# Rpl13a (Large ribosomal subunit protein uL13), Mus musculus (entries 1 to 261 of 523)

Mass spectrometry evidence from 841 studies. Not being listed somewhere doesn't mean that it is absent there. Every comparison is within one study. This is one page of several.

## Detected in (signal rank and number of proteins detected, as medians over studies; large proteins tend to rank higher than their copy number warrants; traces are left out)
• pluripotent stem cells — rank 60 of 7000 (1 study)
• MEF cells — rank 66 of 5100 (1 study)
• cancer-associated fibroblasts — rank 71 of 5500 (1 study)
• inhibitory forebrain neurons — rank 62 of 3800 (1 study)
• Paneth cells — rank 73 of 4600 (1 study)
• CGR8 cells — rank 96 of 6000 (1 study)
• IMG microglial cells — rank 110 of 7700 (2 studies, 97 to 120)
• Paneth cells (Mus musculus with Salmonella enterica) — rank 86 of 4600 (1 study)
• leukemia stem cells — rank 110 of 6100 (2 studies, 32 to 190)
• AML12 cells — rank 120 of 5600 (2 studies, 70 to 170)
• mini-oocytes — rank 130 of 6000 (1 study)
• BMA3.1A7 cells — rank 130 of 5500 (1 study)
• hepatoma cells — rank 160 of 8600 (1 study)
• hematopoietic progenitor cells — rank 150 of 6600 (1 study)
• peritoneal macrophages — rank 150 of 6800 (1 study)
• anterior presomitic mesoderm — rank 160 of 7500 (1 study)
• small intestine — rank 130 of 5200 (3 studies, 120 to 390)
• somites — rank 160 of 7500 (1 study)
• cytotoxic T cells — rank 160 of 6600 (5 studies, 150 to 310)
• neuroblastoma tumor — rank 180 of 8200 (2 studies, 160 to 190)
• CD8+ T cells — rank 160 of 6500 (15 studies, middle half 100 to 260)
• intestinal crypts — rank 120 of 3800 (2 studies, 91 to 150)
• posterior presomitic mesoderm — rank 170 of 7400 (1 study)
• cardiac outflow tract — rank 160 of 6200 (1 study)
• Th17 cells — rank 120 of 3100 (1 study)
• Pfa1 cells — rank 130 of 4100 (1 study)
• large intestine — rank 180 of 7300 (1 study)
• forebrain excitatory neurons — rank 140 of 4700 (1 study)
• N9 microglia — rank 170 of 6300 (1 study)
• J774A.1 cells — rank 120 of 3200 (2 studies, 59 to 190)
• γδT17 cells — rank 170 of 6100 (1 study)
• BV-2 cells — rank 180 of 6000 (5 studies, 91 to 1000)
• Pfa1 embryonic fibroblasts — rank 100 of 1900 (1 study)
• muscle stem cells — rank 180 of 5900 (2 studies, 41 to 320)
• stomach — rank 210 of 7700 (3 studies, 120 to 270)
• C2C12 cells — rank 200 of 7200 (1 study)
• embryonic stem cells — rank 170 of 4900 (26 studies, middle half 86 to 210)
• hematopoietic stem cells — rank 170 of 4900 (2 studies, 120 to 220)
• tenocytes — rank 190 of 6200 (1 study)
• J774A.1 cells (Mus musculus with Mycobacterium smegmatis) — rank 51 of 430 (1 study)
• T-cell blasts — rank 160 of 4100 (1 study)
• Hepa 1-6 cells — rank 200 of 6100 (2 studies, 180 to 210)
• intestinal epithelial cells — rank 220 of 7300 (1 study)
• head — rank 200 of 5800 (1 study)
• lung adenocarcinoma cells — rank 200 of 5500 (1 study)
• paw skin — rank 230 of 6900 (2 studies, 190 to 260)
• Hoxb8 progenitor cells — rank 190 of 4800 (1 study)
• immortalized macrophages — rank 160 of 3400 (2 studies, 140 to 190)
• lens — rank 160 of 3100 (2 studies, 140 to 180)
• E0771 cells — rank 230 of 6000 (1 study)
• embryonic fibroblasts — rank 210 of 4800 (26 studies, middle half 86 to 270)
• spleen — rank 230 of 6100 (13 studies, middle half 150 to 510)
• splenic red pulp macrophages — rank 240 of 6400 (1 study)
• submandibular gland — rank 190 of 3900 (1 study)
• small cell lung cancer cells — rank 230 of 5700 (1 study)
• CLU177 cells — rank 200 of 4100 (1 study)
• blastocyst — rank 200 of 4200 (5 studies, 140 to 2700)
• immortalized bone marrow-derived macrophages — rank 210 of 4400 (5 studies, 110 to 260)
• NSC-34 cells — rank 250 of 6300 (1 study)
• calvarial osteoblasts — rank 220 of 4800 (1 study)
• preosteoclasts — rank 240 of 5600 (1 study)
• MH22a cells — rank 250 of 6300 (1 study)
• natural killer cells — rank 220 of 4600 (2 studies, 120 to 320)
• skin — rank 170 of 2600 (3 studies, 120 to 330)
• lymph node T cells — rank 280 of 7000 (1 study)
• CT26 cells — rank 160 of 2100 (1 study)
• tail tendon — rank 160 of 2300 (1 study)
• mammary tumor cells — rank 180 of 2800 (2 studies, 150 to 210)
• spermatogonia — rank 260 of 5900 (2 studies, 190 to 340)
• B16-F10 cells — rank 290 of 7400 (1 study)
• marginal zone B cells — rank 240 of 4900 (1 study)
• splenic marginal zone B cells — rank 240 of 4900 (1 study)
• blood progenitor cells — rank 320 of 8300 (1 study)
• RAW264.7 cells (Mus musculus with Streptococcus suis) — rank 180 of 2800 (1 study)
• T cells — rank 250 of 5100 (4 studies, 130 to 960)
• spinal cord stem cell cultures — rank 240 of 4900 (1 study)
• RAW264.7 cells — rank 220 of 3800 (6 studies, 120 to 1600)
• prostate — rank 200 of 3100 (2 studies, 190 to 210)
• cultured microglia — rank 300 of 7000 (1 study)
• proximal colon — rank 280 of 5900 (1 study)
• peritoneal exudate cells — rank 250 of 4700 (1 study)
• spinal cord macrophages — rank 330 of 8400 (1 study)
• LM3 cells — rank 280 of 5800 (1 study)
• alveolar macrophages — rank 240 of 4000 (1 study)
• distal colon — rank 290 of 6000 (1 study)
• kidney medullary cells — rank 250 of 4200 (1 study)
• granulosa cells — rank 220 of 3200 (1 study)
• intestinal crypt (Paneth cell-enriched) — rank 120 of 1000 (1 study)
• glomeruli — rank 380 of 9700 (1 study)
• NIH-3T3 cells — rank 240 of 3900 (9 studies, middle half 180 to 320)
• cecal submucosal edema — rank 180 of 2100 (1 study)
• iKras PDAC cells — rank 280 of 5100 (1 study)
• activated B cells — rank 350 of 7800 (2 studies, 120 to 570)
• neural stem cells — rank 250 of 4000 (3 studies, 100 to 360)
• Ba/F3 cells — rank 280 of 4900 (3 studies, 210 to 460)
• preCFU-E bone marrow progenitors — rank 270 of 4400 (1 study)
• bEnd.3 cells — rank 300 of 5300 (2 studies, 190 to 400)
• GT1-7 cells — rank 250 of 3700 (1 study)
• thymus — rank 360 of 7800 (3 studies, 260 to 380)
• embryo — rank 300 of 5400 (2 studies, 140 to 460)
• intestinal organoids — rank 280 of 4600 (3 studies, 230 to 470)
• small intestine epithelium — rank 270 of 4200 (2 studies, 200 to 340)
• gastruloids — rank 300 of 5000 (1 study)
• dorsal root ganglion — rank 380 of 7900 (3 studies, 290 to 1200)
• naive CD8+ T cells — rank 290 of 4700 (2 studies, 240 to 350)
• spermatocytes — rank 360 of 7000 (1 study)
• intestinal villus — rank 140 of 1000 (1 study)
• fibroblasts — rank 350 of 6400 (2 studies, 320 to 380)
• MutuDC cells — rank 350 of 6400 (1 study)
• Neuro-2a cells — rank 320 of 5200 (4 studies, 160 to 380)
• pancreas — rank 230 of 2700 (5 studies, 73 to 400)
• CD4+ T cells — rank 350 of 6100 (9 studies, middle half 260 to 500)
• pancreatic islets — rank 340 of 5500 (7 studies, 97 to 440)
• neural retina — rank 370 of 6200 (2 studies, 340 to 400)
• bone marrow-derived dendritic cells (Mus musculus with Murine coronavirus) — rank 240 of 2600 (1 study)
• induced regulatory T cells — rank 300 of 3800 (1 study)
• kidney glomerulus — rank 460 of 8800 (1 study)
• activated CD4+ T cells — rank 330 of 4600 (2 studies, 320 to 350)
• cortical thymic epithelial cells — rank 270 of 2900 (1 study)
• Y1 cells — rank 290 of 3400 (1 study)
• primary neurons — rank 360 of 5000 (2 studies, 100 to 610)
• spleen B cells — rank 390 of 5900 (2 studies, 280 to 500)
• bone marrow-derived dendritic cells — rank 270 of 2900 (2 studies, 270 to 280)
• naive CD4+ T cells — rank 300 of 3500 (4 studies, 180 to 660)
• sublingual gland — rank 320 of 3900 (1 study)
• activated splenocytes — rank 360 of 5000 (1 study)
• neural progenitor cells — rank 250 of 2400 (3 studies, 96 to 280)
• neocortex — rank 370 of 5100 (1 study)
• Hoxb8-derived macrophages — rank 370 of 5100 (2 studies, 270 to 470)
• retinal progenitor cells — rank 360 of 4700 (1 study)
• AML cells — rank 400 of 5600 (1 study)
• EpH4 cells — rank 230 of 1800 (1 study)
• colon (Mus musculus with Citrobacter rodentium) — rank 370 of 4700 (1 study)
• bone marrow pro/pre-B cells — rank 350 of 4200 (1 study)
• colon epithelium (Mus musculus with Citrobacter rodentium) — rank 430 of 6300 (1 study)
• pancreatic epithelial cells — rank 400 of 5400 (1 study)
• peritoneal mast cells — rank 380 of 4700 (1 study)
• Th2 cells — rank 470 of 7200 (2 studies, 300 to 640)
• hippocampal neurons — rank 480 of 7300 (2 studies, 390 to 560)
• ileum — rank 220 of 1600 (3 studies, 160 to 420)
• C2C12 myoblasts — rank 230 of 1700 (1 study)
• bone marrow — rank 290 of 2600 (5 studies, 66 to 1300)
• bone marrow monocytes — rank 360 of 4100 (1 study)
• preMegE bone marrow progenitors — rank 370 of 4200 (1 study)
• fetal liver HSPCs — rank 360 of 3800 (1 study)
• pancreatic cancer cells — rank 490 of 7100 (1 study)
• embryonic cerebral cortex — rank 460 of 6200 (2 studies, 430 to 480)
• bone marrow inflammatory monocytes — rank 480 of 6700 (1 study)
• hippocampal CA pyramidal cell layer — rank 370 of 3800 (1 study)
• mIMCD-3 cells — rank 440 of 5100 (2 studies, 230 to 650)
• jejunum — rank 420 of 4500 (4 studies, 160 to 610)
• pre-B cells — rank 340 of 3000 (2 studies, 250 to 430)
• adipose tissue — rank 500 of 6500 (1 study)
• cortical neurons — rank 440 of 4900 (9 studies, middle half 250 to 540)
• Hoxb8-FL cells — rank 320 of 2600 (1 study)
• bone marrow-derived macrophages (Mus musculus with Mycobacterium avium) — rank 300 of 2100 (1 study)
• back skin — rank 390 of 3600 (1 study)
• cortical astrocytes — rank 410 of 3900 (2 studies, 340 to 480)
• gonadal white adipocytes — rank 580 of 7600 (1 study)
• morula — rank 380 of 3300 (3 studies, 320 to 2000)
• gonadal adipose tissue — rank 540 of 6400 (1 study)
• ML-1 cells — rank 570 of 7000 (1 study)
• lymph node fibroblastic reticular cells — rank 360 of 2800 (1 study)
• C2C12 myotubes — rank 420 of 3700 (4 studies, 170 to 460)
• ileum (Mus musculus with Schistosoma mansoni) — rank 220 of 1100 (1 study)
• alveolar type 2 cells — rank 430 of 3700 (1 study)
• glomerular endothelial cells — rank 440 of 4000 (1 study)
• round spermatids — rank 550 of 6100 (2 studies, 450 to 660)
• lung tumor-derived cells — rank 300 of 1800 (1 study)
• mesangial cells — rank 420 of 3500 (1 study)
• MPC3 cells — rank 360 of 2500 (1 study)
• left atrium — rank 520 of 5300 (2 studies, 460 to 580)
• kidney tubules — rank 560 of 6100 (2 studies, 490 to 640)
• abscess interface (Mus musculus with Staphylococcus aureus) — rank 340 of 2200 (1 study)
• bone marrow stromal cells — rank 210 of 800 (1 study)
• liver — rank 500 of 4800 (88 studies, middle half 340 to 700)
• cecum — rank 480 of 4200 (1 study)
• macrophages — rank 550 of 5500 (2 studies, 160 to 930)
• LLC cells — rank 540 of 5500 (1 study)
• 3T3-L1 adipocytes — rank 410 of 3000 (1 study)
• lineage-negative bone marrow cells — rank 470 of 4000 (1 study)
• cortical projection neurons — rank 280 of 1400 (1 study)
• forepaw — rank 440 of 3500 (1 study)
• type II pneumocytes — rank 300 of 1600 (1 study)
• NCU10K cells — rank 460 of 3600 (1 study)
• blood basophils — rank 460 of 3700 (1 study)
• kidney abscess (Mus musculus with Staphylococcus aureus) — rank 350 of 2100 (1 study)
• B16 cells — rank 580 of 5600 (1 study)
• glomerulus — rank 500 of 4200 (5 studies, 150 to 700)
• colon epithelial cells — rank 530 of 4700 (5 studies, 270 to 730)
• 8-cell embryo — rank 490 of 3900 (2 studies, 490 to 500)
• right atrium — rank 590 of 5500 (2 studies, 500 to 680)
• oocytes — rank 480 of 3600 (5 studies, 190 to 640)
• intestinal smooth muscle — rank 250 of 960 (1 study)
• osteoclasts — rank 470 of 3400 (1 study)
• skeletal muscle fibers — rank 300 of 1500 (3 studies, 290 to 1300)
• RIL-175 cells — rank 350 of 1900 (1 study)
• midbrain — rank 570 of 5100 (1 study)
• kidney (Mus musculus with Mouse kidney parvovirus) — rank 370 of 2100 (1 study)
• lung — rank 590 of 5400 (20 studies, middle half 380 to 960)
• MIN6 cells — rank 610 of 5600 (2 studies, 350 to 870)
• colon — rank 480 of 3400 (11 studies, middle half 370 to 800)
• gastric epithelial cells — rank 540 of 4400 (1 study)
• LSK hematopoietic stem and progenitor cells — rank 330 of 1500 (1 study)
• colonic mucus — rank 330 of 1500 (1 study)
• spinal cord neural stem cells — rank 630 of 5400 (1 study)
• primary myoblasts — rank 620 of 5000 (2 studies, 260 to 970)
• kidney cortex — rank 370 of 1800 (1 study)
• embryonic heart ventricle — rank 200 of 500 (1 study)
• thoracic aorta — rank 780 of 7900 (1 study)
• mast cells — rank 710 of 6600 (1 study)
• cortical cultures (Mus musculus with Human alphaherpesvirus 1) — rank 560 of 4100 (1 study)
• cardiomyocytes — rank 550 of 3900 (2 studies, 550 to 560)
• bone marrow-derived macrophages — rank 530 of 3600 (13 studies, middle half 280 to 950)
• subcutaneous white adipose tissue — rank 700 of 6100 (3 studies, 550 to 1100)
• cardiac endothelial cells — rank 410 of 2100 (1 study)
• back skin dermis — rank 390 of 1900 (1 study)
• right ventricle — rank 630 of 4900 (3 studies, 430 to 880)
• ear dermis — rank 400 of 2000 (1 study)
• pancreatic cancer organoids — rank 650 of 5100 (1 study)
• dentate gyrus granule cell layer — rank 560 of 3700 (1 study)
• kidney — rank 660 of 5100 (27 studies, middle half 400 to 1300)
• MC3T3 cells — rank 200 of 480 (1 study)
• splenic CD4+ T cells — rank 380 of 1700 (1 study)
• testis — rank 670 of 5200 (9 studies, middle half 490 to 1600)
• liver-recruited macrophages — rank 650 of 4600 (1 study)
• bone marrow neutrophils — rank 590 of 3700 (4 studies, 190 to 750)
• microglia — rank 720 of 5600 (10 studies, middle half 320 to 1300)
• lung tumor — rank 690 of 5000 (2 studies, 290 to 1100)
• sciatic nerve — rank 810 of 6700 (4 studies, 460 to 1100)
• extensor digitorum longus muscle — rank 580 of 3400 (2 studies, 420 to 730)
• embryo head — rank 860 of 7400 (1 study)
• left ventricle — rank 700 of 4800 (5 studies, 430 to 790)
• skeletal muscle — rank 590 of 3500 (14 studies, middle half 390 to 760)
• cortical cultures — rank 660 of 4200 (1 study)
• circle of Willis — rank 650 of 4000 (1 study)
• muscle satellite cells — rank 540 of 2700 (1 study)
• intestine — rank 800 of 6000 (4 studies, 360 to 880)
• activated T cells — rank 490 of 2300 (1 study)
• blood myeloid cells — rank 800 of 6000 (1 study)
• hepatocytes — rank 760 of 5300 (4 studies, 180 to 2600)
• ventral tegmental area — rank 590 of 3200 (1 study)
• brainstem — rank 740 of 5000 (2 studies, 330 to 1100)
• periodontal ligament — rank 240 of 500 (1 study)
• late 1-cell embryo — rank 780 of 5200 (2 studies, 680 to 870)
• heart left ventricle — rank 730 of 4600 (4 studies, 260 to 880)
• colon absorptive progenitor cells — rank 440 of 1600 (1 study)
• cultured hippocampal neurons — rank 720 of 4400 (1 study)
• ovary — rank 910 of 6900 (2 studies, 390 to 1400)
• germinal vesicle oocytes — rank 680 of 3800 (2 studies, 570 to 780)
• dentate gyrus — rank 690 of 3800 (2 studies, 600 to 780)
• full-grown oocytes — rank 630 of 3200 (2 studies, 280 to 980)
• spinal cord — rank 640 of 3300 (6 studies, 350 to 1200)
• colon crypt stem cells — rank 450 of 1600 (1 study)
• Hoxb8-derived neutrophils — rank 710 of 3900 (1 study)
• soleus muscle — rank 760 of 4500 (6 studies, 260 to 1200)
• striatum — rank 780 of 4700 (9 studies, middle half 700 to 1200)
• retina — rank 760 of 4500 (12 studies, middle half 490 to 880)
• spleen T cells — rank 660 of 3300 (1 study)
• MII oocytes — rank 820 of 5200 (3 studies, 640 to 840)
• lens fiber cells — rank 550 of 2400 (1 study)